## ARF4, ADP-ribosylation factor in Equus caballus

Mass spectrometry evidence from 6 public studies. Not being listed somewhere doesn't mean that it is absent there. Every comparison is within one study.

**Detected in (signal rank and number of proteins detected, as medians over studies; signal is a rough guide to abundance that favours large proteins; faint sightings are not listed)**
endometrium — rank 310 of 2000 (1 study)
myofibroblasts — rank 520 of 3200 (1 study)
superficial digital flexor tendon — rank 710 of 4600 (1 study)
deep digital flexor tendon — rank 780 of 3900 (1 study)
articular cartilage — rank 790 of 3000 (1 study)
synovial fluid — rank 390 of 670 (1 study)
common digital extensor tendon — rank 940 of 3800 (1 study)
right atrium — rank 1800 of 4800 (1 study)
left ventricle — rank 2000 of 4500 (1 study)
right ventricle — rank 2100 of 4600 (1 study)
left atrium — rank 2300 of 4500 (1 study)